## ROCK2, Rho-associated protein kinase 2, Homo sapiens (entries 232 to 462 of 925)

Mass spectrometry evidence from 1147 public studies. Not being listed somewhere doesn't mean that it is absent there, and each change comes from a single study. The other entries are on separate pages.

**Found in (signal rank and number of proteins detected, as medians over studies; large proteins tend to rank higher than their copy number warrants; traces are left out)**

- naive pluripotent stem cells — no. 1200 of 4300 (1 study)
- HUVEC — no. 1400 of 6300 (6 studies, 620 to 2900)
- gingival fibroblasts (Homo sapiens with Human alphaherpesvirus 1) — no. 1300 of 5200 (1 study)
- A-498 cells — no. 1300 of 5300 (2 studies, 810 to 1800)
- U-87 MG cells — no. 1600 of 7400 (3 studies, 1400 to 2100)
- DAOY cells — no. 1400 of 5900 (2 studies, 1200 to 1600)
- cultured cancer cells — no. 1700 of 8300 (1 study)
- spleen — no. 1000 of 3200 (1 study)
- KM12 cells — no. 1400 of 5500 (2 studies, 630 to 2100)
- HPAF-II cells — no. 950 of 2700 (3 studies, 820 to 1400)
- HFF-1 cells (Homo sapiens with Human betaherpesvirus 5) — no. 1300 of 5100 (1 study)
- HPNE cells — no. 1300 of 4900 (1 study)
- OCI cells — no. 990 of 2900 (1 study)
- Ishikawa cells — no. 1300 of 5400 (2 studies, 360 to 2300)
- cortical organoids — no. 1300 of 4900 (3 studies, 1100 to 1400)
- cultured breast cell line — no. 1500 of 6900 (1 study)
- mural thrombus — no. 770 of 1700 (1 study)
- glomeruli — no. 1200 of 4000 (2 studies, 1100 to 1200)
- SW1463 cells — no. 1700 of 8600 (1 study)
- pericytes (Homo sapiens with Severe acute respiratory syndrome coronavirus 2) — no. 1500 of 6500 (1 study)
- pericytes (Homo sapiens with Human immunodeficiency virus 1 with Severe acute respiratory syndrome coronavirus 2) — no. 1500 of 6500 (1 study)
- JHOC-5 cells — no. 1500 of 6900 (2 studies, 1100 to 2000)
- CD34+ hematopoietic stem/progenitor cells — no. 1600 of 7000 (1 study)
- lung — no. 1100 of 3200 (8 studies, middle half 840 to 1500)
- CD3+ T cells — no. 1100 of 3100 (1 study)
- gastric cancer cell lines — no. 1600 of 7500 (1 study)
- ACHN cells — no. 1100 of 3400 (1 study)
- colorectal tumor — no. 1400 of 5100 (4 studies, 1200 to 3000)
- ML-2 cells — no. 1500 of 5800 (1 study)
- SKOV3-IP1 cells — no. 1500 of 6300 (1 study)
- glioblastoma tumor — no. 1100 of 3100 (1 study)
- 293T cells — no. 1700 of 7600 (1 study)
- articular chondrocytes — no. 1600 of 7200 (1 study)
- 293T cells (Homo sapiens with Severe acute respiratory syndrome coronavirus 2) — no. 1700 of 7600 (1 study)
- A673 cells — no. 1500 of 5900 (2 studies, 1400 to 1600)
- Caco-2 cells — no. 1300 of 4900 (6 studies, 530 to 1800)
- cerebellum — no. 1200 of 3700 (5 studies, 530 to 2100)
- SUM159PT cells — no. 1500 of 5600 (5 studies, 600 to 2400)
- LS174T cells — no. 1300 of 4700 (2 studies, 1000 to 1700)
- occipital artery — no. 1300 of 4200 (1 study)
- skeletal muscle myotubes — no. 1100 of 3400 (2 studies, 930 to 1400)
- fibroblasts — no. 1500 of 5700 (6 studies, 160 to 2100)
- VL-17A cells — no. 1500 of 6100 (1 study)
- Capan-2 cells — no. 960 of 2400 (3 studies, 930 to 1400)
- glioma stem cells — no. 1600 of 7000 (3 studies, 1300 to 2100)
- SiHa cells (Homo sapiens with Human papillomavirus type 16) — no. 1200 of 3900 (1 study)
- C3A cells — no. 1200 of 3400 (1 study)
- trophectoderm-like cells — no. 1900 of 8600 (1 study)
- Huh7 cells — no. 1700 of 7300 (10 studies, middle half 1400 to 2100)
- Kasumi-1 cells — no. 1400 of 4500 (3 studies, 800 to 1900)
- myoblasts (Homo sapiens with Zika virus) — no. 1200 of 3300 (1 study)
- embryonic stem cells — no. 1700 of 7200 (5 studies, 950 to 3800)
- Purkinje cells — no. 1200 of 3400 (1 study)
- lung microvascular endothelial cells — no. 1400 of 4600 (1 study)
- urinary bladder — no. 1400 of 4600 (1 study)
- NCI-H2030 cells — no. 1500 of 5600 (2 studies, 1200 to 1800)
- Caki-1 cells — no. 1200 of 3400 (1 study)
- bone marrow stromal cells — no. 1100 of 2800 (2 studies)
- OV81.2 cells — no. 1700 of 7200 (1 study)
- dermis — no. 1000 of 2500 (2 studies, 650 to 1400)
- KG-1a cells — no. 1600 of 6000 (1 study)
- H1299 cells — no. 1800 of 7300 (3 studies, 440 to 1900)
- NCI-H838 cells — no. 1200 of 3100 (1 study)
- iPSC-derived midbrain progenitor cells — no. 1700 of 6700 (1 study)
- HFF-1 cells — no. 1400 of 4700 (4 studies, 990 to 1500)
- HFE145 cells — no. 1000 of 2400 (1 study)
- SW620 cells — no. 1500 of 5000 (6 studies, 610 to 4600)
- myoblasts — no. 1100 of 2700 (2 studies, 1000 to 1100)
- H441 cells — no. 1800 of 7700 (2 studies, 1600 to 2100)
- SH-SY5Y cells — no. 1800 of 7500 (13 studies, middle half 1300 to 2600)
- A375R cells — no. 1600 of 5600 (1 study)
- UPMM3 cells — no. 1200 of 3200 (1 study)
- bone marrow mesenchymal stromal cells — no. 1500 of 4800 (2 studies, 930 to 2000)
- EA.hy926 cells — no. 1900 of 7900 (2 studies, 1700 to 2000)
- LNCaP AI cells — no. 1700 of 6700 (1 study)
- A549-ACE2 cells (Homo sapiens with Severe acute respiratory syndrome coronavirus 2) — no. 1600 of 5700 (3 studies, 260 to 1800)
- colon goblet cells — no. 1700 of 6800 (1 study)
- ME-1 cells — no. 1600 of 5800 (1 study)
- OMM2.5 cells — no. 1200 of 3400 (1 study)
- RS4;11 cells — no. 1600 of 5800 (1 study)
- THP-1 cells (Homo sapiens with Semliki Forest virus) — no. 1500 of 4900 (1 study)
- SNU-475 cells — no. 680 of 1000 (1 study)
- frontal lobe — no. 1200 of 3000 (1 study)
- stem cell-derived cardiomyocyte aggregates — no. 1300 of 4000 (1 study)
- A549-ACE2 cells — no. 1600 of 5700 (3 studies, 260 to 1800)
- LX-2 cells — no. 1800 of 7300 (2 studies, 1700 to 1900)
- kidney tubulointerstitium — no. 1800 of 6800 (1 study)
- left ventricle — no. 1500 of 5000 (5 studies, 950 to 2900)
- 22Rv1 cells — no. 1700 of 6000 (5 studies, 840 to 2900)
- intermediate monocytes — no. 1400 of 4100 (1 study)
- SW1710 cells — no. 1100 of 2500 (1 study)
- mitral valve — no. 1200 of 3000 (1 study)
- MDA-MB-231 cells — no. 1500 of 4800 (32 studies, middle half 780 to 1900)
- SiHa cells — no. 820 of 1400 (1 study)
- OCI-AML5 cells — no. 1700 of 5900 (1 study)
- brown adipocytes — no. 1200 of 3100 (1 study)
- ARPE-19 cells — no. 1800 of 6600 (2 studies, 1100 to 2500)
- dermal fibroblasts — no. 1600 of 5300 (10 studies, middle half 1300 to 1900)
- MIA PaCa-2 cells — no. 1700 of 6100 (9 studies, middle half 1300 to 2700)
- SU.86.86 cells — no. 2000 of 7900 (1 study)
- colon submucosa/wall — no. 1200 of 3000 (1 study)
- iPSC-derived cortical neurons — no. 1600 of 5500 (2 studies, 720 to 2500)
- U251 cells — no. 1600 of 5400 (3 studies, 1200 to 1700)
- parietal cortex — no. 1300 of 3700 (1 study)
- SK-OV-3 cells — no. 1500 of 4800 (3 studies, 870 to 1700)
- ECRF24 cells — no. 1300 of 3300 (1 study)
- pluripotent stem cell-derived neurons — no. 1400 of 4100 (1 study)
- NCI-H1975 cells — no. 1600 of 5500 (2 studies, 1300 to 2000)
- Huh1 cells — no. 1700 of 5900 (2 studies, 540 to 2900)
- aortic endothelial cells — no. 1700 of 6100 (2 studies, 640 to 2800)
- neuroepithelial stem cells — no. 1300 of 3200 (1 study)
- aortic smooth muscle cells — no. 1600 of 5300 (1 study)
- SCC13 cells — no. 1500 of 4400 (1 study)
- Panc-1 cells — no. 1700 of 5900 (7 studies, 730 to 2300)
- NCI-H660 cells — no. 2200 of 9500 (1 study)
- telencephalic organoids — no. 1700 of 5900 (1 study)
- RPTEC/TERT1 cells — no. 1300 of 3300 (2 studies, 1200 to 1500)
- temporal lobe — no. 1400 of 3800 (1 study)
- SK-N-BE(2) cells (Homo sapiens with Human alphaherpesvirus 3) — no. 1700 of 5600 (1 study)
- 451Lu cells — no. 1400 of 4000 (1 study)
- PL-21 cells — no. 1700 of 5700 (1 study)
- Mono-Mac-6 cells — no. 1800 of 6000 (1 study)
- lymphoma cell lines — no. 2200 of 9100 (1 study)
- MM6 cells — no. 1800 of 5900 (1 study)
- MNT-1 cells — no. 1800 of 5800 (2 studies, 1300 to 2200)
- bone marrow mesenchymal progenitor cells — no. 1400 of 3500 (1 study)
- seminal vesicle — no. 990 of 1800 (1 study)
- A1847 cells — no. 1500 of 4400 (1 study)
- reticulocytes — no. 790 of 1200 (1 study)
- femoral artery — no. 1400 of 3600 (1 study)
- SIG-M5 cells — no. 1800 of 5800 (1 study)
- HaCaT cells — no. 2000 of 7100 (4 studies, 430 to 2500)
- HBEC3-KT cells — no. 1600 of 4600 (1 study)
- CD34+ bone marrow cells — no. 1500 of 4100 (1 study)
- HFF-1 cells (Homo sapiens with Monkeypox virus) — no. 1300 of 3000 (1 study)
- thrombus — no. 990 of 1800 (2 studies, 450 to 1500)
- A2780 cells — no. 2000 of 7300 (3 studies, 1700 to 2600)
- LPS141 cells — no. 1900 of 6600 (1 study)
- sperm — no. 1900 of 6800 (2 studies, 1900 to 2000)
- pancreatic tumor stroma — no. 1000 of 1900 (1 study)
- KG-1 cells — no. 1800 of 6000 (1 study)
- OE33 cells — no. 1600 of 4600 (2 studies, 1300 to 1900)
- myotubes — no. 1400 of 3500 (2 studies, 1000 to 1800)
- BT-474 cells — no. 1800 of 5800 (4 studies, 730 to 2800)
- keratinocytes — no. 1500 of 4200 (5 studies, 860 to 2400)
- RPE1 cells — no. 1700 of 5100 (2 studies, 1300 to 2100)
- brain — no. 1600 of 4500 (4 studies, 1100 to 1800)
- neural stem cells — no. 2200 of 8400 (2 studies, 2000 to 2400)
- transplanted colon organoids — no. 1600 of 4700 (1 study)
- occipital cortex — no. 1500 of 3800 (1 study)
- bladder cancer cell lines — no. 1700 of 4900 (1 study)
- Calu-3 cells (Homo sapiens with Severe acute respiratory syndrome coronavirus 2) — no. 2100 of 7400 (3 studies, 550 to 3200)
- BLM cells — no. 2100 of 7700 (1 study)
- UPMD2 cells — no. 1400 of 3200 (1 study)
- THP-1 cells — no. 1900 of 5900 (13 studies, middle half 1400 to 2600)
- THP-1 macrophages — no. 1800 of 5500 (5 studies, 530 to 3300)
- liver metastasis — no. 2000 of 7000 (1 study)
- neural progenitor cells — no. 2000 of 6500 (4 studies, 870 to 2000)
- urothelial tumoroids — no. 1500 of 3800 (1 study)
- A549-ACE2 cells (Homo sapiens with Severe acute respiratory syndrome-related coronavirus) — no. 1800 of 5700 (1 study)
- adipose tissue mast cells — no. 1300 of 3000 (1 study)
- NT2-D1 cells — no. 1700 of 4800 (1 study)
- endometrium — no. 1500 of 4000 (1 study)
- pancreatic tumor epithelium — no. 1400 of 3200 (1 study)
- lung adenocarcinoma cells — no. 2100 of 7100 (2 studies, 1400 to 2700)
- colorectal adenoma — no. 1800 of 5200 (2 studies, 1700 to 1800)
- AML cells — no. 1900 of 5800 (4 studies, 1500 to 2400)
- ovarian carcinoma — no. 1600 of 4400 (1 study)
- HAP1 cells — no. 2100 of 7100 (11 studies, middle half 1100 to 3000)
- UT-7 cells — no. 1900 of 5900 (1 study)
- iPSC-derived endothelial cells — no. 2000 of 6700 (1 study)
- thyroid — no. 1100 of 1900 (1 study)
- epidermis — no. 1200 of 2400 (2 studies, 1100 to 1300)
- colon cancer cells — no. 2000 of 6100 (1 study)
- pancreatic stroma — no. 1800 of 5300 (1 study)
- temporal artery — no. 1600 of 4200 (1 study)
- iPSC-derived microglia — no. 2000 of 6500 (3 studies, 1700 to 4100)
- AC16 cells — no. 2000 of 6500 (2 studies, 2000 to 2100)
- K562 cells — no. 2000 of 6200 (20 studies, middle half 1000 to 2800)
- tear fluid — no. 1400 of 3200 (2 studies, 1300 to 1600)
- breast tumor — no. 1600 of 4100 (5 studies, 1300 to 2000)
- H460 cells — no. 2000 of 6500 (1 study)
- Huh7 cells (Homo sapiens with Severe acute respiratory syndrome coronavirus 2) — no. 1900 of 5900 (2 studies, 1700 to 2100)
- UM-UC-3 cells — no. 1600 of 4100 (2 studies, 1600 to 1700)
- neutrophils — no. 1400 of 3100 (4 studies, 800 to 2900)
- T24 cells — no. 1900 of 5700 (3 studies, 760 to 2100)
- bone marrow reticulocytes — no. 1100 of 1700 (1 study)
- cholangiocytes — no. 2200 of 7500 (1 study)
- SW48 cells — no. 1500 of 3400 (1 study)
- paraganglioma — no. 1500 of 3500 (1 study)
- NCI-H23 cells — no. 2000 of 6100 (2 studies, 1600 to 2300)
- HL-60 cells — no. 1900 of 5700 (3 studies, 1500 to 2000)
- pancreatic duct-like organoids — no. 1800 of 5200 (2 studies, 1400 to 2300)
- MCF-7 cells — no. 1800 of 4800 (28 studies, middle half 1500 to 2500)
- UPMM2 cells — no. 1400 of 3000 (1 study)
- EOL-1 cells — no. 2000 of 5900 (1 study)
- RD cells — no. 2300 of 7700 (2 studies, 2100 to 2400)
- NB4 cells — no. 1800 of 4900 (2 studies, 1300 to 2300)
- T cells — no. 1700 of 4200 (4 studies, 1200 to 3000)
- bronchial epithelial cells (Homo sapiens with Severe acute respiratory syndrome coronavirus 2) — no. 1900 of 5400 (1 study)
- Jurkat cells — no. 2100 of 6500 (13 studies, middle half 1400 to 2800)
- H9 embryonic stem cells — no. 1700 of 4600 (1 study)
- NUGC-4 cells — no. 1200 of 2300 (1 study)
- SeAx cells — no. 1500 of 3500 (1 study)
- SNU-387 cells — no. 2100 of 6300 (2 studies, 1800 to 2300)
- glioblastoma stem cells — no. 1500 of 3400 (1 study)
- meninges — no. 1400 of 2800 (2 studies, 600 to 2100)
- skin mast cells — no. 1400 of 2900 (1 study)
- bronchial epithelial cells — no. 1800 of 4600 (2 studies, 1600 to 1900)
- lung tumor — no. 1800 of 4700 (5 studies, 630 to 2800)
- MCF10A cells — no. 2200 of 6800 (6 studies, 2000 to 2500)
- colon — no. 1700 of 4300 (8 studies, middle half 1100 to 1800)
- astrocytes (Homo sapiens with Severe acute respiratory syndrome coronavirus 2) — no. 2000 of 5600 (1 study)
- LN-229 cells — no. 1400 of 2900 (1 study)
- subcutaneous adipose tissue — no. 1700 of 3900 (3 studies, 1500 to 2600)
- choroid plexus organoids — no. 2100 of 6300 (1 study)
- visceral adipose tissue — no. 1300 of 2400 (2 studies, 1100 to 1500)
- carotid atherosclerotic plaque — no. 1500 of 3000 (2 studies, 880 to 2000)
- coronary artery endothelial cells — no. 1800 of 4800 (2 studies, 1400 to 2300)
- KURAMOCHI cells — no. 1900 of 5100 (1 study)
- exocrine pancreas parenchyma — no. 2000 of 5900 (1 study)
- honeycomb cyst airway — no. 1600 of 3500 (1 study)
- SKM-1 cells — no. 2100 of 6000 (1 study)
- placental villi (Homo sapiens with Zika virus) — no. 1500 of 3200 (1 study)
- OCI-AML2 cells — no. 1900 of 5200 (2 studies, 1800 to 2100)
- bronchial epithelial cells (Homo sapiens with Severe acute respiratory syndrome-related coronavirus) — no. 2000 of 5400 (1 study)
- T-ALL cells — no. 2300 of 7500 (1 study)
- cardiac organoids — no. 1900 of 5200 (2 studies, 1500 to 2400)
- pancreatic islets — no. 1800 of 4700 (3 studies, 570 to 2300)
- proximal tubular epithelial cells — no. 2100 of 6400 (1 study)
- substantia nigra — no. 1900 of 5000 (2 studies, 1700 to 2100)